## Small ribosomal subunit protein mS25 (MRPS25), Sus scrofa

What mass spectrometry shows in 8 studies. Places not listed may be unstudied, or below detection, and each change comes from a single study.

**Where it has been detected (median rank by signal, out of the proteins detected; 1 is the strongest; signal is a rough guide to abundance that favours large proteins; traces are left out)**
  pancreatic ductal organoids: no. 2100 of 8300 (1 study)
  anterior pituitary cells: no. 1900 of 6400 (1 study)
  liver: no. 1900 of 5600 (1 study)
  heart left ventricle: no. 1800 of 3500 (1 study)
  pancreas: no. 3000 of 6500 (2 studies, 2700 to 3200)
  pituitary gland: no. 4400 of 6400 (1 study)

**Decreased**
  longissimus dorsi muscle of small-body Lijiang pigs | 6 months vs 0 months old, small-body Lijiang pigs | 2.2× (n=3)